# Caenorhabditis elegans gpch-1 – G patch domain-containing protein 1 homolog

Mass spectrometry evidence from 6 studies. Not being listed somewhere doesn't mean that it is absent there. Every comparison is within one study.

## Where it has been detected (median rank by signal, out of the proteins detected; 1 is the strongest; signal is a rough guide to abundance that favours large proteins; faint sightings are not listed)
• gravid adult | #2100 of 3400 (1 study)
• whole animal | #3400 of 5500 (2 studies, 3400 to 3500)

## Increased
• day 15 vs day 1 of adulthood, wild type — whole adult C. elegans worms — 2.9× (n=4)
• cisplatin (300 ug/ml, 6 h) vs untreated, in sek-1 mutants — 1-day-old adult Caenorhabditis elegans sek-1 mutant worms — 1.6× (n=4)

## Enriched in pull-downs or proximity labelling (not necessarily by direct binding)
• MSTR-1::TurboID pull-down vs wild-type N2 (no TurboID) — streptavidin pull-downs from L4-stage Caenorhabditis elegans worms grown on OP50 with biotin at 25 C — quantified only in MSTR-1 TurboID (n=3)